## LOC100813087 (Dihydrolipoamide acetyltransferase component of pyruvate dehydrogenase complex), Glycine max [I1NFH4]

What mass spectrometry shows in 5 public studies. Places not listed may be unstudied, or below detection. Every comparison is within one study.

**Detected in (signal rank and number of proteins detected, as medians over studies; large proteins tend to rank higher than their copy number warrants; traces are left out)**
- root: rank 680 of 5500 (1 study)
- tempeh (microbial community with Glycine max): rank 390 of 1100 (1 study)
- radicle: rank 680 of 3100 (1 study)
- alternative protein food: rank 910 of 4300 (1 study)
- leaf: rank 680 of 1900 (1 study)
- tofu: rank 900 of 1300 (1 study)